Shattered (shtd), Drosophila melanogaster [Q9VXV3]

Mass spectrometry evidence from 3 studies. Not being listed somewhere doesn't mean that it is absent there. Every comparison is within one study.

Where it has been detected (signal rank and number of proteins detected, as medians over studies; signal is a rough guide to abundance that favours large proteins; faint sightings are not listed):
- S2R+ cells: rank 1700 of 4200 (1 study)
- testis: rank 3500 of 5700 (1 study)

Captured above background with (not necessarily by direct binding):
- anti-GFP pull-downs from ovaries of transgenic Drosophila melanogaster flies; Hrp48-GFP pull-down vs GFP alone: quantified only in Hrp48 (n=3)